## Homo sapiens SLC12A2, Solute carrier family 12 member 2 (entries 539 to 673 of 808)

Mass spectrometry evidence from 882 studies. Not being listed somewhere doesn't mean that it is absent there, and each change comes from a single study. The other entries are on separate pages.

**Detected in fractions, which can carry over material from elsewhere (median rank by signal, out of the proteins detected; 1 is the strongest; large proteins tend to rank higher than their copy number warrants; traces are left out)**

* neuroblastoma xenograft, plasma membrane — #670 of 4300 (1 study)
* iPSC-derived astrocytes, extracellular vesicles — #620 of 3600 (1 study)
* NBL-S cells, plasma membrane — #720 of 4800 (1 study)
* PANC-1 cells, cell surface — #400 of 1400 (1 study)
* Huh7 cells, cytoplasm — #800 of 5700 (1 study)
* HEK293T cells, lysosomes — #560 of 2700 (1 study)
* Jurkat cells, extracellular vesicles — #740 of 4600 (1 study)
* rhabdomyosarcoma cells, membranes — #730 of 4500 (1 study)
* iPSC-derived astrocytes, extracellular vesicles (Homo sapiens with JC polyomavirus) — #660 of 3600 (1 study)
* HEK293 cells, soluble fraction — #750 of 4300 (1 study)
* Expi293F cells, extracellular vesicles — #620 of 2900 (1 study)
* U2OS cells, mitochondrial membranes — #700 of 3600 (1 study)
* PC-3 cells, membranes — #790 of 4600 (1 study)
* angular gyrus, Sarkosyl-soluble fraction — #740 of 4000 (1 study)
* U2OS cells, mitochondria — #540 of 2100 (1 study)
* MCF-7 cells, extracellular vesicles — #530 of 2000 (1 study)
* N/TERT keratinocytes, cell surface — #640 of 2800 (1 study)
* NB-EBC1 cells, plasma membrane — #870 of 5000 (1 study)
* MDA-MB-231 cells, extracellular vesicles — #520 of 1800 (1 study)
* appendix, lysosome-enriched fraction — #570 of 2100 (1 study)
* SK-N-BE(2)-C cells, plasma membrane — #890 of 4900 (1 study)
* angular gyrus, sarkosyl-insoluble fraction — #1100 of 7500 (1 study)
* vascular smooth muscle cells, extracellular vesicles — #880 of 3900 (1 study)
* metastatic melanoma tissue, extracellular vesicles — #1100 of 6000 (1 study)
* K562 cells, lysosomes — #900 of 3700 (1 study)
* RPE1 cells, chromatin — #1000 of 4600 (1 study)
* Kelly cells, plasma membrane — #950 of 3400 (1 study)
* hippocampus, RIPA buffer extract — #1100 of 4200 (1 study)
* IMR-5 cells, plasma membrane — #1200 of 4500 (1 study)
* hippocampus, lysis buffer extract — #1200 of 4300 (1 study)
* HEK293T cells, microsomes — #1600 of 6400 (1 study)
* fibroblasts, organelles — #1700 of 6700 (1 study)
* fibroblasts, organelles (Homo sapiens with Murine respirovirus) — #1800 of 6700 (1 study)
* engineered vascular tissue, soluble extract — #2000 of 8100 (1 study)
* engineered vascular tissue, ECM-enriched extract (guanidine) — #2200 of 7800 (1 study)

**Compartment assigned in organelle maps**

* plasma membrane — U2OS cells, fibroblasts, HCC827 cells, NCI-H322 cells, U251 cells, liver, HEK293 cells, SGBS adipocytes, SGBS preadipocytes

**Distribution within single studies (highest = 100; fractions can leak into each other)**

* large intestine cancer cell lines 100, stomach cancer cell lines 59, biliary tract cancer cell lines 51, central nervous system cancer cell lines 49, down to autonomic ganglia cancer cell lines 17
* HBMEC/ciB cells plasma membrane 100, HBMEC/ciB cells crude membranes 63, hCMEC/D3 cells plasma membrane 38, hCMEC/D3 cells crude membranes 20
* HCC1419 cells 100, MCF7 cells 37, HCC1143 cells 26, HCC38 cells 25, down to T47D cells 14
* SUM185PE cells 100, MDA-MB-468 cells 91, MDA-MB-453 cells 83, HCC2157 cells 61, down to HCC1937 cells 37
* hepatic stellate cells 100, liver sinusoidal endothelial cells 53, Kupffer cells 2
* HT-29 cells 100, RKO cells 25, induced pluripotent stem cells 12
* embryoid bodies 100, foreskin fibroblasts 73, embryonic stem cells 57
* SEM cells cell surface 100, SUP-B15 cells cell surface 45, KOPN-8 cells cell surface 37, EBV B lymphoblastoid cells cell surface 35, down to BV-173 cells cell surface 15
* COG-LL-355h cells 100, NALM-16 cells 88, 697 cells 80, COG-LL-356h cells 74, down to ALL-PO cells 27
* COR-L24 cells 100, KYSE-270 cells 55, SU.86.86 cells 48, TT cells 18
* Caco-2 cells membranes 100, PNT2 cells membranes 25, SK-BR-3 cells membranes 17
* CAL-33 cells 100, HEK293T cells 67, Jurkat cells 56, SK-N-AS cells 43
* U2OS cells 100, HCT116 cells 95, HEK293T cells 77, RPE1 cells 53
* PLC/PRF/5 cells 100, HuH-6 cells 37, SNU-182 cells 34, Huh7 cells 25, down to HuH-1 cells 1
* MCF7 cells 100, SK-MEL-2 cells 88, LPS141 cells 75, A431 cells 62, down to NCI-H2030 cells 21
* HPAC cells 100, SW1990 cells 13, MIA PaCa-2 cells 9, PANC-1 cells 8, down to Panc 10.05 cells 7
* A549 cells 100, HEK293 cells 64, LNCaP cells 43, U2OS cells 39, down to HepG2 cells 14
* PLC/PRF/5 cells 100, Huh-6 cells 37, SNU-182 cells 34, Huh7 cells 25, down to HuH-1 cells 1
* NCI-H1437 cells culture medium 100, NCI-H23 cells culture medium 39, NCI-H1975 cells culture medium 34
* NIH:OVCAR-3 cells 100, OVSAHO cells 80, CaOV3 cells 79, A2780 cells 66, down to JHOC-5 cells 22
* fractions of neural stem cells: nucleus 100, whole 48, cytosol 36
* BT-549 cells 100, MCF10A cells 44, MDA-MB-231 cells 2
* fractions of HEK293T cells: REEP5-positive ER membrane vesicles 100, microsomes 34, whole 14

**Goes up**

* PRDX6 knockdown vs control siRNA — human A549 lung carcinoma cells — 1.8-fold (n=3)
* PRDX6 knockdown vs control siRNA, both with 4 Gy ionizing radiation — human A549 lung carcinoma cells — 1.6-fold (n=3)
* EBV infection (2 days) vs uninfected — primary B cells isolated from human peripheral blood and cultured — 1.4-fold (n=3)
* EBV infection (4 days) vs uninfected — primary B cells isolated from human peripheral blood and cultured — 1.5-fold (n=3)
* EBV infection (7 days) vs uninfected — primary B cells isolated from human peripheral blood and cultured — 1.6-fold (n=3)
* EBV infection (14 days) vs uninfected — primary B cells isolated from human peripheral blood and cultured — 1.5-fold (n=3)
* EBV infection (28 days) vs uninfected — primary B cells isolated from human peripheral blood and cultured — 2.2-fold (n=3)
* BT-549 triple-negative breast cancer cells vs non-tumorigenic MCF-10A cells — human BT-549 breast cancer cells vs human MCF-10A breast epithelial cells — 2.1-fold (n=9)
* day 25 vs day 0 of differentiation — human cerebral organoids derived from stem cells — 1.4-fold (n=4)
* colorectal cancer tumor vs adjacent normal tissue — colon tissue from colorectal cancer patients — 1.8-fold (n=45)
* colorectal adenocarcinoma vs matched benign colonic mucosa — colorectal adenocarcinoma tissue of colorectal cancer patients vs colonic mucosa of colorectal cancer patients — 1.5-fold (n=15)
* 1% O2 vs 20% O2 for 7 days — primary human coronary artery endothelial cells cultured for 7 days — 2.8-fold (n=5)
* STM METTL3 inhibitor vs DMSO — cultured human cells — 1.3-fold (n=4)
* doxycycline-induced anti-PRSS35 shRNA vs anti-PRSS35 shRNA without doxycycline (DMSO) — extracellular matrix purified from cultured human dermal fibroblasts with inducible shRNA, treated with sorbitol — 1.7-fold (n=3)
* embryoid body differentiation vs undifferentiated stem cells — embryoid bodies differentiated from human HS980 embryonic stem cells vs human HS980 embryonic stem cells — 1.7-fold (n=3)
* polychromatophilic stage vs late basophilic stage — FACS-sorted erythroid cells from in vitro differentiation of human CD34+ hematopoietic stem and progenitor cells — 6.4-fold (n=4)
* 5 µM FRB44 vs untreated — patient-derived GNS166 glioma stem cells cultured as adherent neural stem cell cultures — 2.2-fold (n=4)
* 5 µM FRB56 vs untreated — patient-derived GNS166 glioma stem cells cultured as adherent neural stem cell cultures — 2.1-fold (n=4)
* CSC-enriched spheroids in serum-free 3D culture vs adherent parental cells in serum-containing medium — human HCT116 colorectal cancer cells — 4.3-fold (n=3)
* LYSET knockout vs wild type — lysosomes purified from human HEK293T cells — 2.3-fold (n=3)
* HNF4A DNA-binding domain deletion vs wild type, at day 9 — hepatic progenitor cells (day 9 of differentiation) derived from human embryonic stem cells — 1.9-fold (n=4)
* HNF4A DNA-binding domain deletion vs wild type, at day 16 — immature hepatocytes (day 16 of differentiation) derived from human embryonic stem cells — 3.9-fold (n=4)
* Ngn2-induced neurons (18 days) vs hiPSCs — human hiPSC-derived Ngn2-induced neurons vs human hiPSCs — 3.8-fold (n=2)
* day 1 vs day 0 of neuronal differentiation — H9 human embryonic stem cells differentiating into induced neurons by NGN2 induction — 3.6-fold (n=2)
* day 2 vs day 0 of neuronal differentiation — H9 human embryonic stem cells differentiating into induced neurons by NGN2 induction — 5.4-fold (n=2)
* day 4 vs day 0 of neuronal differentiation — H9 human embryonic stem cells differentiating into induced neurons by NGN2 induction — 3.7-fold (n=2)
* day 6 vs day 0 of neuronal differentiation — H9 human embryonic stem cells differentiating into induced neurons by NGN2 induction — 4-fold (n=2); this study has 3 more such comparisons
* day 7 of neuronal induction vs undifferentiated iPSCs — human iPSC-derived cells carrying doxycycline-inducible NGN2, cultured feeder-free — 2.6-fold (n=3)
* day 14 of neuronal induction vs undifferentiated iPSCs — human iPSC-derived cells carrying doxycycline-inducible NGN2, cultured feeder-free — 2.8-fold (n=3)
* day 17 of differentiation vs day 0 — human induced pluripotent stem cells differentiated into keratinocytes in culture — 3.8-fold (n=5)
* day 3 of neuronal differentiation vs undifferentiated iPSCs — human KOLF2.1J iPSCs differentiated into neurons in culture — 5-fold (n=5)
* day 7 of neuronal differentiation vs undifferentiated iPSCs — human KOLF2.1J iPSCs differentiated into neurons in culture — 4.2-fold (n=5)
* day 10 of neuronal differentiation vs undifferentiated iPSCs — human KOLF2.1J iPSCs differentiated into neurons in culture — 2.7-fold (n=5)
* day 14 of neuronal differentiation vs undifferentiated iPSCs — human KOLF2.1J iPSCs differentiated into neurons in culture — 3-fold (n=5); this study has 2 more such comparisons
* day 1 vs day 0 of doxycycline-induced NGN3 differentiation — human NGN3-inducible iPSC-derived neurons (NGN3m line) differentiated in culture — 3.2-fold (n=3)
* day 3 vs day 0 of doxycycline-induced NGN3 differentiation — human NGN3-inducible iPSC-derived neurons (NGN3m line) differentiated in culture — 3.7-fold (n=3)
* day 5 vs day 0 of doxycycline-induced NGN3 differentiation — human NGN3-inducible iPSC-derived neurons (NGN3m line) differentiated in culture — 4.3-fold (n=3)
* day 7 of differentiation vs day 0 iPSCs — human Ff-I01 iPSCs differentiated into hepatocyte-like cells in 2D culture — 1.4-fold (n=3)
* day 9 of differentiation vs day 0 iPSCs — human Ff-I01 iPSCs differentiated into hepatocyte-like cells in 2D culture — 1.9-fold (n=3)
* day 11 of differentiation vs day 0 iPSCs — human Ff-I01 iPSCs differentiated into hepatocyte-like cells in 2D culture — 1.3-fold (n=3)
* basal-out suspension culture vs Matrigel culture, both in differentiation medium for 6 days — human jejunal enteroids derived from adult stem cells — 1.7-fold (n=4)
* chronic BRAF-inhibitor resistant vs parental, both DMSO-treated — human K029A melanoma cells — 2-fold (n=3)
* pitavastatin (24 h) vs DMSO, in LacZ-expressing cells — chronically BRAF-inhibitor adapted human K029A melanoma cells — 1.3-fold (n=3)
* ATP6V1E1 knockdown vs non-targeting control — lysosomes isolated by Lyso-IP from human K562 CRISPRi cells (total lysosomal extract) — 1.4-fold (n=3)
* imatinib-resistant ImR vs parental K562, both drug-free — human K562 chronic myeloid leukemia cells and their imatinib-resistant derivative ImR — 1.3-fold (n=4)
* differentiation day 2 (48 h) vs proliferating myoblasts (day -1) — immortalized human KM155C25 skeletal muscle satellite cells — 1.5-fold (n=3)
* differentiation day 3 (72 h) vs proliferating myoblasts (day -1) — immortalized human KM155C25 skeletal muscle satellite cells — 2.4-fold (n=3)
* differentiation day 4 (96 h) vs proliferating myoblasts (day -1) — immortalized human KM155C25 skeletal muscle satellite cells — 2.7-fold (n=3)
* hepatocellular carcinoma tumor vs adjacent non-tumor tissue — liver tissue from patients with hepatocellular carcinoma — 3-fold (n=124)
* LNCaP prostate cancer cells vs benign RWPE-1 cells, both in MEM — human LNCaP prostate cancer cells vs human RWPE-1 benign prostate epithelial cells — 1.7-fold (n=3)
* doxycycline-induced expanded PABPN1 (Ala16) vs vehicle — cytosolic fraction of human MB135 myoblasts with inducible PABPN1 Ala16 — 1.5-fold (n=3)
* co-culture with neural progenitor cells vs spheroids alone — human MCF-7 breast cancer cells FACS-sorted from 3D spheroids — 2-fold (n=4)
* STARD7 shRNA knockdown vs control shRNA — human MCF7 breast cancer cells — 1.6-fold (n=3)
* long-term estrogen-deprived (LTED) vs parental, both serum-starved and unstimulated — human MCF7 breast cancer cells — 2.7-fold (n=3)
* tamoxifen-resistant (TAMR) vs parental, both serum-starved and unstimulated — human MCF7 breast cancer cells — 1.6-fold (n=3)
* long-term estrogen-deprived (LTED) cells in their own estrogen-free medium vs parental cells in normal medium — human MCF7 breast cancer cells — 2.4-fold (n=3)
* tamoxifen-resistant (TAMR) cells with 4-hydroxytamoxifen vs parental cells in normal medium — human MCF7 breast cancer cells — 2.3-fold (n=3)
* long-term estrogen deprivation vs parental regular medium — human MCF7 breast cancer cells — 2.3-fold (n=3)
* E14 (1 µM, 18 h) vs DMSO — human MM.1S multiple myeloma cells — 1.8-fold (n=4)
* differentiation medium vs proliferation medium — immortalized human skeletal muscle cells (7304.1 line) in differentiation medium vs immortalized human skeletal muscle cells (7304.1 line) in proliferation medium — quantified only in differentiated control (n=3)
* day 10 vs day 1 of differentiation, with IGF1 — primary human myotubes differentiated in culture from skeletal muscle myoblasts in serum-free medium — 1.7-fold (n=4)
* day 59 duct-like organoids vs day 13 pancreatic progenitors — pancreatic cells differentiated in vitro from human embryonic stem cell line HUES8 — 1.8-fold (n=3)
* 5 uM brequinar (24 h) vs DMSO — human PaTu-8988T pancreatic cancer cells — 1.4-fold (n=3)
* PC3 prostate cancer cells vs benign RWPE-1 cells, both in MEM — human PC3 prostate cancer cells vs human RWPE-1 benign prostate epithelial cells — 7.5-fold (n=3)
* 8 days vs 0 min of differentiation — human pluripotent stem cells differentiating into cerebral organoids — 1.4-fold (n=4)
* MZ1-resistant vs parental — human SUM159 breast cancer cells — 2.7-fold (n=4)
* hypoxia vs normoxia, both at pH 7.4 — human SW1222 colorectal cancer cells — 1.8-fold (n=3)
* chloroquine vs untreated — small extracellular vesicles from human triple-negative breast cancer cells — 1.4-fold (n=3)
* chloroquine vs untreated, both in MAP1LC3B knockout — small extracellular vesicles from human triple-negative breast cancer cells — 1.4-fold (n=2)
* 1 nM R1881 for 28 h vs DMSO — human VCaP prostate cancer cells after 2 days in hormone-deprived medium — 1.7-fold (n=3)

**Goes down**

* 6 Gy irradiation (48 h) vs untreated, in PBRM1 knockout cells — human 1BR3-hTERT immortalized fibroblasts — 1.4-fold (n=2)
* PeS-9 (4 µM, 48 h) vs DMSO vehicle — human 22Rv1 prostate cancer cells — 1.5-fold (n=3)
* PTGES3 CRISPRi knockdown vs control sgRNA — human 22Rv1 prostate cancer cells expressing CRISPRi — 2-fold (n=3)
* PR8 wild-type influenza A virus infection vs mock — human A549 cells — 1.7-fold (n=6)
* PR8 virus with NS1 F103/M106 infection vs mock — human A549 cells — 1.6-fold (n=6)
* bleomycin (60 ug/mL, 72 h) vs DMSO control — human A549 lung adenocarcinoma cells — 1.5-fold (n=5)